== ecm14 Inactive metallocarboxypeptidase ecm14, Schizosaccharomyces pombe ==

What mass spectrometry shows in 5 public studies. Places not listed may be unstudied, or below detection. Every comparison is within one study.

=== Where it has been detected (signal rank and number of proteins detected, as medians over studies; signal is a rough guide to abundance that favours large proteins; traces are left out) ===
cultured cells	#560 of 2400 (3 studies, 500 to 1300)

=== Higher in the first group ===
Schizosaccharomyces pombe whole-cell lysates | phosphate-free medium for 8 h vs before starvation | 1.5x
Schizosaccharomyces pombe whole-cell lysates | phosphate-free medium for 12 h vs before starvation | 1.9x
Schizosaccharomyces pombe whole-cell lysates | phosphate-free medium for 24 h vs before starvation | 2.8x
culture medium of Schizosaccharomyces pombe cells grown in defined synthetic medium for 12 h | phosphate starvation for 12 h vs phosphate-replete medium | 1.8x (n=3)